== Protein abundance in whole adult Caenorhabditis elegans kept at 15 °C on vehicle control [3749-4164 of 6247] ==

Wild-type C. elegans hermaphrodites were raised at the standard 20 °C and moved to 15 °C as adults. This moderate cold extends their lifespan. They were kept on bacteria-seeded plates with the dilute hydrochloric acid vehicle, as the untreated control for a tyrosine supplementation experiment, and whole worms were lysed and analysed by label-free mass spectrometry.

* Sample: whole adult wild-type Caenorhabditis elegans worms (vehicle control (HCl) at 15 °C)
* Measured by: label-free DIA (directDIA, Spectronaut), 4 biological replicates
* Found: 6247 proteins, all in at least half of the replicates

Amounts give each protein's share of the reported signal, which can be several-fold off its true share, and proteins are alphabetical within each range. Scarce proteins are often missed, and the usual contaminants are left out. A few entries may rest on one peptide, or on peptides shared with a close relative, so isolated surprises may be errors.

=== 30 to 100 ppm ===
* aho-3 (Alpha/beta hydrolase domain-containing protein aho-3)
* ani-1 (Anillin-like protein 1)
* asah-2 (Probable acid ceramidase)
* atg-5 (Autophagy-related protein 5)
* atx-2 (Ataxin-2 homolog)
* B0001.1a (CABIT domain-containing protein)
* B0024.10 (TUG ubiquitin-like domain-containing protein)
* B0361.3 (Uncharacterized protein B0361.3)
* B0416.5 (Uncharacterized protein B0416.5)
* B0513.1a (GATA-type domain-containing protein)
* bath-42 (BTB and MATH domain-containing protein 42)
* BE0003N10.1 (polyribonucleotide nucleotidyltransferase)
* C03G6.19 (Serpin domain-containing protein)
* C04C11.1a (SCP domain-containing protein)
* C04H5.7a (Toxin)
* C06A6.3 (ESCRT-I complex subunit MVB12A)
* C06A8.4 (Skp1-related protein)
* C06B3.3 (CYtochrome P450 family)
* C06C3.1a (cGMP-dependent protein kinase interacting domain-containing protein)
* C06G3.2 (Kinesin motor domain-containing protein)
* C06G3.8a (OB domain-containing protein)
* C06G8.3b (Zinc transporter ZIP3)
* C09F9.3a (glutaminase)
* C10H11.10
* C13B4.1a (DOMON domain-containing protein)
* C13C4.5 (Major facilitator superfamily (MFS) profile domain-containing protein)
* C13G3.3b (Serine\/threonine protein phosphatase 2A regulatory subunit)
* C15C6.4 (Ribonuclease P protein subunit p29)
* C17H12.2 (Mab-21 domain-containing protein)
* C18E9.2a (Translocation protein SEC62)
* C24G6.3 (MMS19 nucleotide excision repair protein)
* C25A1.7 (isoleucine--tRNA ligase)
* C26B2.1 (Dynactin subunit 4)
* C26B2.7a (Cytochrome c oxidase assembly protein COX20, mitochondrial)
* C30G12.7 (PUM-HD domain-containing protein)
* C31H2.1a (Rab-GAP TBC domain-containing protein)
* C33A12.6a (UDP-glucuronosyltransferase)
* C34F6.2 (Nematode cuticle collagen N-terminal domain-containing protein)
* C35A5.3 (Major facilitator superfamily (MFS) profile domain-containing protein)
* C35D10.1 (ER membrane protein complex subunit 7 homolog)
* C36B7.6 (Cleft lip and palate transmembrane protein 1 homolog)
* C38D4.4 (HTH OST-type domain-containing protein)
* C41G11.1 (Calcineurin-like phosphoesterase domain-containing protein)
* C42C1.10 (Mitochondrial thiamine pyrophosphate carrier)
* C43E11.8 (Exocyst complex component 7)
* C44B7.11 (Putative endoplasmic reticulum metallopeptidase 1-B)
* C45E5.1 (4-nitrophenylphosphatase)
* C45G9.12 (Uncharacterized protein C45G9.12)
* C46E10.4 (F-box C protein)
* C49F8.3 (Domain of unknown function DB domain-containing protein)
* C49H3.3 (UPF0642 protein YBL028C)
* C52B11.5 (NF-kappa-B inhibitor-interacting Ras-like protein 1)
* C52E12.4
* C53A5.17 (tRNA (guanine(37)-N(1))-methyltransferase)
* C53D6.4a (Thioredoxin domain-containing protein)
* C54D10.3 (ShKT domain-containing protein)
* C55C3.5
* C56C10.10 (TPR_REGION domain-containing protein)
* cdc-48.3 (ATPase family protein 2 homolog)
* cec-3 (Chromo domain-containing protein cec-3)
* ced-6 (Cell death protein 6)
* clec-160 (C-type lectin domain-containing protein 160)
* cnb-1 (Protein phosphatase 2B regulatory subunit cnb-1)
* cpna-1 (Copine family protein 1)
* cpsf-2 (Probable cleavage and polyadenylation specificity factor subunit 2)
* csk-1 (Tyrosine-protein kinase csk-1)
* cst-1 (Serine/threonine-protein kinase cst-1)
* ctsa-3.1 (Serine carboxypeptidase ctsa-3.1)
* cul-3 (Cullin-3)
* cwc-15 (Spliceosome-associated protein CWC15 homolog)
* D1046.3 (Mitochondrial carrier protein PET8)
* D2005.5 (Helicase ATP-binding domain-containing protein)
* D2005.7 (NAM-associated domain-containing protein)
* ddo-1 (D-aspartate oxidase 1)
* dnj-20 (DnaJ homolog dnj-20)
* egl-27 (Egg-laying defective protein 27)
* egl-8 (1-phosphatidylinositol 4,5-bisphosphate phosphodiesterase beta egl-8)
* emb-27 (Cell division cycle protein 16 homolog)
* F01D5.9 (Cytochrome P450 family)
* F01F1.4 (FYVE-type domain-containing protein)
* F07E5.5 (CCHC-type domain-containing protein)
* F08B4.1a (VWFA domain-containing protein)
* F08D12.3 (CC domain-containing protein)
* F09A5.9
* F09C3.1 (Calponin-homology (CH) domain-containing protein)
* F09E5.17
* F10C2.5 (alpha-1,2-Mannosidase)
* F10E7.11 (ELM2 domain-containing protein)
* F13G3.11 (Ribosomal protein L13)
* F15D3.7 (Mitochondrial import inner membrane translocase subunit TIM23)
* F17C11.12a (Major facilitator superfamily (MFS) profile domain-containing protein)
* F17C11.8 (Vacuolar protein-sorting-associated protein 36)
* F17C8.3 (F-box domain-containing protein)
* F17H10.1 (GPI inositol-deacylase)
* F18C5.3 (DRIM domain-containing protein)
* F19F10.3 (DUF4440 domain-containing protein)
* F20A1.1 (Secreted protein)
* F20D6.5 (CHK kinase-like domain-containing protein)
* F22F7.5a (Choline\/ethanolamine kinase)
* F23B2.12 (Peptidase S28)
* F25B5.6 (Putative folylpolyglutamate synthase)
* F25E5.5 (FBA_2 domain-containing protein)
* F25H5.1i (Protein espinas)
* F26D2.2
* F26F4.4 (START domain-containing protein)
* F29D10.4 (Unconventional myosin-Ie)
* F31D4.2 (Sugar phosphate phosphatase)
* F32D8.5b (Transmembrane protein 70 homolog, mitochondrial)
* F33C8.3 (Tetraspanin)
* F33D11.9b (Chitin synthase)
* F34D10.2 (Cell division control protein 45 homolog)
* F35C12.7 (Activin_recp domain-containing protein)
* F35C5.5a (VWFA domain-containing protein)
* F35E8.11 (glutathione S-transferase)
* F36G9.12 (Nose resistant-to-fluoxetine protein N-terminal domain-containing protein)
* F36H1.2a (KAP NTPase domain-containing protein)
* F37B1.2 (Glutathione S-Transferase)
* F39G3.1 (UDP-glucuronosyltransferase)
* F41E6.12 (DUF19 domain-containing protein)
* F41E6.5b (FMN hydroxy acid dehydrogenase domain-containing protein)
* F41H10.11 (Vacuolar fusion protein MON1 homolog)
* F42A9.8a (CBFD_NFYB_HMF domain-containing protein)
* F42H10.2 (Uncharacterized protein F42H10.2)
* F43G6.11 (Histone deacetylase domain-containing protein)
* F44D12.2 (DUF281 domain-containing protein)
* F44G3.2 (arginine kinase)
* F45E12.5a (60S ribosomal protein L23)
* F45G2.2a (Myosin motor domain-containing protein)
* F45H11.3 (PB1 domain-containing protein)
* F45H11.5 (CHCH domain-containing protein)
* F46F11.1 (Inositol hexakisphosphate and diphosphoinositol-pentakisphosphate kinase)
* F46F6.2a (protein kinase C)
* F46G10.5a (SSD domain-containing protein)
* F47B7.7a
* F48C1.9 (FIP (Fungus-Induced Protein) Related)
* F49E2.2a (SH3 domain-containing protein)
* F52C12.4a (DENN domain type RAB GEF)
* F53B1.2 (Sphingomyelin synthase-related 1)
* F53B3.6 (RNA-binding protein 6)
* F53C11.1a (CUB-like domain-containing protein)
* F53F4.13 (Minor capsid protein)
* F54E7.8
* F55A4.1 (Vesicle-trafficking protein SEC22b)
* F55A4.5 (DRBM domain-containing protein)
* F55F8.4 (CBF1-interacting co-repressor CIR N-terminal domain-containing protein)
* F56A8.9 (CAB39 protein)
* F56F10.1 (Putative serine protease F56F10.1)
* F56G4.4 (U1-type domain-containing protein)
* F57B1.3 (Nematode cuticle collagen N-terminal domain-containing protein)
* F57C9.5 (HORMA domain-containing protein)
* F58B3.9 (Transthyretin-like family protein)
* F58B6.3a (RING-type domain-containing protein)
* F58E10.4 (AN1-type domain-containing protein)
* F58G1.2a (C2H2-type domain-containing protein)
* F58G4.1
* F58G6.7 (Copper transport protein)
* F59A6.6c (Ribonuclease H1)
* fcp-1 (RNA polymerase II subunit A C-terminal domain phosphatase)
* fli-1 (Protein flightless-1 homolog)
* frg-1 (Protein FRG1 homolog)
* gad-3 (Probable aldehyde oxidase gad-3)
* gbf-1 (Golgi-specific brefeldin A-resistance guanine nucleotide exchange factor 1 homolog)
* gip-2 (Gamma-tubulin interacting protein 2)
* glh-2 (ATP-dependent RNA helicase glh-2)
* glt-3 (Putative sodium-dependent excitatory amino acid transporter glt-3)
* gob-1 (Trehalose-phosphatase)
* gtf-2H5 (General transcription and DNA repair factor IIH subunit TFB5)
* H19N07.3a (MRG domain-containing protein)
* H21P03.2 (Non-structural maintenance of chromosomes element 4)
* hcf-1 (Host cell factor homolog hcf-1)
* heh-1 (Putative protein heh-1)
* hmgs-1 (Hydroxymethylglutaryl-CoA synthase)
* hpo-27 (Maestro heat-like repeat-containing protein family member 1 homolog)
* itr-1 (Inositol 1,4,5-trisphosphate receptor itr-1)
* K01A2.5a (AB hydrolase-1 domain-containing protein)
* K02F6.7 (Tudor domain-containing protein)
* K02G10.7a (Aquaporin-9)
* K03D10.3a (Histone acetyltransferase)
* K04A8.1 (Methyltransf_11 domain-containing protein)
* K04G2.5a (palmitoyl-protein hydrolase)
* K04G2.6 (Protein VAC14 homolog)
* K05C4.7 (Armadillo repeat-containing protein 1)
* K07C6.5 (CYtochrome P450 family)
* K08H10.9 (Trafficking protein particle complex subunit 6B)
* K09B11.9a (Uso1_p115_head domain-containing protein)
* K09G1.1a (MARVEL domain-containing protein)
* K09H9.2 (Sister chromatid cohesion protein DCC1)
* K11D2.5 (Mitochondrial transcription termination factor family protein)
* K11E4.4a (SH3 domain-containing protein)
* K11G9.3 (Carboxylic ester hydrolase)
* K12D12.2
* klp-19 (Kinesin-like protein klp-19)
* let-268 (Multifunctional procollagen lysine hydroxylase and glycosyltransferase)
* let-413 (Protein Scribble homolog let-413)
* let-418 (Protein let-418)
* lin-35 (Retinoblastoma-like protein homolog lin-35)
* lin-5 (Spindle apparatus protein lin-5)
* lip-1 (Dual specificity protein phosphatase lip-1)
* luc-7L (LUC7-related splicing factor homolog)
* M01D7.4a (Galactokinase)
* M01G12.9 (Decapping nuclease)
* M03A8.4
* M05D6.2 (T-complex protein 11-like protein 1)
* M7.5 (Ubiquitin-like modifier-activating enzyme ATG7)
* mask-1 (Ankyrin repeat and KH domain-containing protein mask-1)
* mca-1 (Plasma membrane calcium-transporting ATPase mca-1)
* mdt-20 (Mediator of RNA polymerase II transcription subunit 20)
* mdt-4 (Mediator of RNA polymerase II transcription subunit 4)
* mek-1 (Dual specificity mitogen-activated protein kinase kinase mek-1)
* mes-2 (Histone-lysine N-methyltransferase mes-2)
* moc-6 (Molybdopterin synthase sulfur carrier subunit)
* mom-5 (Protein mom-5)
* mrps-31 (Small ribosomal subunit protein mS31)
* mtm-9 (Myotubularin-related protein 9)
* mutd-1 (Biogenesis of lysosome-related organelles complex 1 subunit 5)
* ndub-2 (Probable NADH dehydrogenase [ubiquinone] 1 beta subcomplex subunit 2, mitochondrial)
* nep-2 (Neprilysin-2)
* nlp-7 (Neuropeptide-like protein 7)
* nsun-5 (26S rRNA (cytosine-C(5))-methyltransferase nsun-5)
* pch-2 (Putative pachytene checkpoint protein 2)
* pdxk-1 (Putative pyridoxal kinase)
* pfut-1 (GDP-fucose protein O-fucosyltransferase 1)
* pie-1 (Pharynx and intestine in excess protein 1)
* plpp-1.2 (Phospholipid phosphatase homolog 1.2 homolog)
* pph-4.2 (Serine/threonine-protein phosphatase 4 catalytic subunit 2)
* pps-1 (Bifunctional 3'-phosphoadenosine 5'-phosphosulfate synthase pps-1)
* prx-10 (Tryptophan--tRNA ligase, mitochondrial)
* ptp-2 (Tyrosine-protein phosphatase non-receptor type ptp-2)
* R02C2.7 (DUF4440 domain-containing protein)
* R04F11.3 (DNA polymerase delta subunit 3)
* R05D11.4 (ATP-dependent RNA helicase)
* R06B10.3 (C-type lectin domain-containing protein)
* R06C1.3a (Wiskott-Aldrich syndrome protein family member)
* R08F11.1a (Non-lysosomal glucosylceramidase)
* R107.2 (ATP-dependent (S)-NAD(P)H-hydrate dehydratase)
* R119.2 (Aminopeptidase P N-terminal domain-containing protein)
* R13A5.3 (Transthyretin-like family protein)
* R144.6 (Transmembrane protein 144 homolog)
* R31.1a (Spectrin beta chain)
* rab-10 (Ras-related protein Rab-10)
* rab-33 (Ras-related protein Rab-33)
* rba-1 (Probable histone-binding protein rba-1)
* rbg-1 (Rab3 GTPase-activating protein catalytic subunit)
* rfl-1 (NEDD8-activating enzyme E1 catalytic subunit)
* rpia-1 (Probable-ribose 5-phosphate isomerase)
* sec-10 (Exocyst complex component 5)
* sft-1 (SURF1-like protein)
* sfxn-5 (Sideroflexin-5)
* sgk-1 (Serine/threonine-protein kinase sgk-1)
* smc-4 (Structural maintenance of chromosomes protein 4)
* snb-1 (Synaptobrevin-1)
* sto-1 (Stomatin-1)
* strl-1 (Steroidogenic acute regulatory-like protein 1)
* szy-20 (Suppressor of zyg-1 protein 20)
* T01C3.2 (Transcription and mRNA export factor ENY2)
* T02H6.2 (Death domain-containing protein)
* T03G6.3 (Ectonucleotide pyrophosphatase\/phosphodiesterase family member 6)
* T04A11.2 (Phenazine biosynthesis-like domain-containing protein)
* T04C4.1a (UDENN FNIP1\/2-type domain-containing protein)
* T05A1.2 (Nematode cuticle collagen N-terminal domain-containing protein)
* T05A10.3 (Transthyretin-like family protein)
* T05A12.2a (Trehalase)
* T05E12.3 (BTB domain-containing protein)
* T09B4.2 (Torsin-1B)
* T11F8.3a (EGF-like domain-containing protein)
* T13F2.7
* T16G1.6 (CHK kinase-like domain-containing protein)
* T16G12.5 (RTP1_C1 domain-containing protein)
* T19A5.1 (TPR_REGION domain-containing protein)
* T19B10.8 (GPI inositol-deacylase)
* T19B4.5
* T20B3.1a (Choline\/carnitine acyltransferase domain-containing protein)
* T21B10.3 (THO complex subunit 2)
* T21B10.4
* T21C9.6 (Phosphoenolpyruvate synthase)
* T22C1.1 (UBR-type domain-containing protein)
* T22D1.5 (EF-hand domain-containing protein)
* T23B3.1a (Movement protein)
* T23D8.3 (Protein LTV1 homolog)
* T23G11.11 (Transmembrane protein)
* T23G11.6a
* T23G7.3 (G-patch domain-containing protein)
* T24H10.4 (Transmembrane protein 53)
* T25D3.2 (Large ribosomal subunit protein bL28m)
* T26A5.4 (Chitobiosyldiphosphodolichol beta-mannosyltransferase)
* T27C4.4a (DIOX_N domain-containing protein)
* tat-1 (Phospholipid-transporting ATPase tat-1)
* tbb-4 (Tubulin beta-4 chain)
* tdc-1 (Tyrosine decarboxylase)
* tdpt-1 (5'-tyrosyl-DNA phosphodiesterase)
* tin-9.1 (Mitochondrial import inner membrane translocase subunit Tim9)
* tni-1 (Troponin I 1)
* tps-2 (Alpha,alpha-trehalose-phosphate synthase [UDP-forming] 2)
* tpst-1 (Protein-tyrosine sulfotransferase A)
* trm-1 (tRNA (guanine(26)-N(2))-dimethyltransferase)
* ttr-1 (Transthyretin-like protein 1)
* ufbp-1 (DDRGK domain-containing protein 1)
* ugt-48 (Putative UDP-glucuronosyltransferase ugt-48)
* ula-1 (NEDD8-activating enzyme E1 regulatory subunit)
* ulp-2 (Ubiquitin-like protease 2)
* unc-16 (JNK-interacting protein)
* ver-3 (Tyrosine-protein kinase receptor ver-3)
* vha-4 (V-type proton ATPase 21 kDa proteolipid subunit c'')
* vha-7 (V-type proton ATPase 116 kDa subunit a 4)
* vhp-1 (Tyrosine-protein phosphatase vhp-1)
* vms-1 (tRNA endonuclease vms-1)
* vps-18 (Vacuolar protein sorting-associated protein 18 homolog)
* W01A11.6 (molybdopterin molybdotransferase)
* W02D7.2 (C-type lectin domain-containing protein)
* W02F12.6
* W03A5.3 (Ground-like domain-containing protein)
* W03A5.6a (Protein kinase domain-containing protein)
* W03C9.7c (C3H1-type domain-containing protein)
* W04C9.1a (ABC-type antigen peptide transporter)
* W06D4.6 (DNA repair and recombination protein RAD54-like)
* W06E11.2 (Major sperm protein)
* W06H3.2a (Pseudouridine synthase I TruA alpha\/beta domain-containing protein)
* W07A8.2b (phospholipase A2)
* W09C5.7a (SAC domain-containing protein)
* W09G3.7a (Williams-Beuren syndrome chromosomal region 16 protein)
* W10G11.19 (DUF4105 domain-containing protein)
* W10G11.3 (DUF19 domain-containing protein)
* wdr-48 (WD repeat-containing protein 48 homolog)
* Y106G6E.4 (Probable 5-formyltetrahydrofolate cyclo-ligase)
* Y106G6H.5 (DAO domain-containing protein)
* Y110A2AM.3a (UBC core domain-containing protein)
* Y110A7A.15a (Similarity)
* Y110A7A.16 (Elongator complex protein 1)
* Y111B2A.8f (CBS domain-containing protein)
* Y119D3A.1 (DUF38 domain-containing protein)
* Y119D3B.21 (Protein KRI1 homolog)
* Y18H1A.3e (Rap-GAP domain-containing protein)
* Y1H11.2 (Glutathione transferase)
* Y23H5B.6a (ATP-dependent RNA helicase)
* Y26E6A.1a (E3 ubiquitin-protein ligase)
* Y32B12B.2a (F-box domain-containing protein)
* Y32H12A.2a (THO complex subunit 5)
* Y36E3A.1 (DUF38 domain-containing protein)
* Y37E11AM.4 (Ribonuclease P)
* Y38C1AA.1a (Phospholipid\/glycerol acyltransferase domain-containing protein)
* Y38F1A.10e (Non-specific serine\/threonine protein kinase)
* Y39A1A.19a (Flavin-containing monooxygenase)
* Y39A1A.6 (Large ribosomal subunit protein uL22m)
* Y39A1C.4 (beta-N-acetylhexosaminidase)
* Y39B6A.36 (General transcription factor IIF subunit 2)
* Y39G10AR.13a (Inner centromere protein ARK-binding domain-containing protein)
* Y39G8C.1 (5'-3' exoribonuclease 1)
* Y39H10A.6a (WD_REPEATS_REGION domain-containing protein)
* Y40B10A.7 (O-methyltransferase)
* Y40C5A.1 (ZZ-type domain-containing protein)
* Y41E3.7a (Golgi resident protein GCP60)
* Y43C5A.5a (Thymidine kinase)
* Y43C5A.6a (DNA repair protein RAD51 homolog)
* Y45F10D.11a (Beta-lactamase-related domain-containing protein)
* Y45G12B.2 (Zinc finger protein-like 1 homolog)
* Y46D2A.2 (CUB_2 domain-containing protein)
* Y46G5A.12 (Charged multivesicular body protein 2a)
* Y46G5A.21 (Phospholipid\/glycerol acyltransferase domain-containing protein)
* Y47D3A.15 (Association with the SNF1 complex (ASC) domain-containing protein)
* Y47G6A.9 (DNA-directed RNA polymerase III subunit)
* Y48A5A.1 (Protein SHQ1 homolog)
* Y48A5A.3a (Ubiquinol-cytochrome-c reductase complex assembly factor 2)
* Y48C3A.10
* Y48E1B.3a (Geranylgeranyl transferase type-1 subunit beta)
* Y48E1C.2a (Carnosine N-methyltransferase)
* Y48G10A.2a (E3 ubiquitin-protein ligase UBR7)
* Y48G8AL.15 (Nucleoside diphosphate kinase-like domain-containing protein)
* Y50D4A.1a (Fanconi-associated nuclease)
* Y50E8A.4b (Septin)
* Y51H1A.5 (Histone deacetylase domain-containing protein)
* Y51H4A.24 (EGF-like domain-containing protein)
* Y51H7C.11 (Nucleolar protein 6)
* Y51H7C.7 (Nuclear nucleic acid-binding protein C1D)
* Y53C10A.6a
* Y53F4B.9 (AAA+ ATPase domain-containing protein)
* Y53G8AR.3a (Small monomeric GTPase)
* Y53H1C.2a (BRO1 domain-containing protein)
* Y54E10A.14b (Peptidase S54 rhomboid domain-containing protein)
* Y54F10AM.11 (BTB domain-containing protein)
* Y54F10AM.16a (Protein CASP)
* Y57A10A.16 (Trafficking protein particle complex subunit 5)
* Y59H11AR.2a (Cation-transporting ATPase)
* Y62E10A.10 (ER membrane protein complex subunit 3)
* Y65B4BR.3 (SSD domain-containing protein)
* Y65B4BR.8 (DNA replication complex GINS protein PSF3)
* Y66D12A.6
* Y67H2A.7a (Peptidase M3A\/M3B catalytic domain-containing protein)
* Y6D11A.1 (Exoribonuclease phosphorolytic domain-containing protein)
* Y71F9B.9a (3-hydroxyacyl-CoA dehydrogenase)
* Y71G12B.9a
* Y71H2AM.24 (C-CAP\/cofactor C-like domain-containing protein)
* Y71H2B.2 (Phosphorylated adapter RNA export protein)
* Y73B6BL.18a (MIF4G domain-containing protein)
* Y73C8B.3 (AB hydrolase-1 domain-containing protein)
* Y74C10AR.3a (ABC transmembrane type-1 domain-containing protein)
* Y79H2A.1a
* Y80D3A.2a (Intron-binding protein aquarius)
* Y92H12A.4a (SOSS complex subunit A homolog)
* ymel-1 (ATP-dependent zinc metalloprotease YME1 homolog)
* ZC262.2 (Uncharacterized protein ZC262.2)
* ZC376.2a (Carboxylesterase type B domain-containing protein)
* ZC449.8
* ZC477.3a (Coiled-coil domain-containing protein 51)
* ZC8.6 (Phosphatidylinositol 4-kinase type 2)
* ZK1193.2a (VWFA domain-containing protein)
* ZK1248.11 (E3 SUMO-protein ligase NSE2)
* ZK154.4
* ZK370.4 (Patatin-like phospholipase domain-containing protein ZK370.4)
* ZK484.2a (ABC-type antigen peptide transporter)
* ZK632.2 (Uncharacterized protein ZK632.2)
* ZK652.10 (ApaG domain-containing protein)
* ZK809.2 (Tafazzin family protein)
* ZK856.10 (DNA-directed RNA polymerase III subunit RPC8)
* ZK856.11 (Probable RNA-binding protein EIF1AD)
* ZK930.1a (non-specific serine\/threonine protein kinase)
* zmp-3 (Matrix metalloproteinase-C)